Title: Beta-glucosidase 20 (BGLU20) in Arabidopsis thaliana

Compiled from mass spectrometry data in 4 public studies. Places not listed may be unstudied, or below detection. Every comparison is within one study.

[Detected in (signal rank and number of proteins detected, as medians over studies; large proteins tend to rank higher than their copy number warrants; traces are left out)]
seed; no. 490 of 7800 (1 study)
mature pollen; no. 1900 of 3700 (1 study)
seedling; no. 3100 of 5800 (1 study)

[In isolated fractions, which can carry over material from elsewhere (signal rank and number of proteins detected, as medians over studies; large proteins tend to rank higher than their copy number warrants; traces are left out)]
inflorescence, nuclei-enriched extract; no. 140 of 3200 (1 study)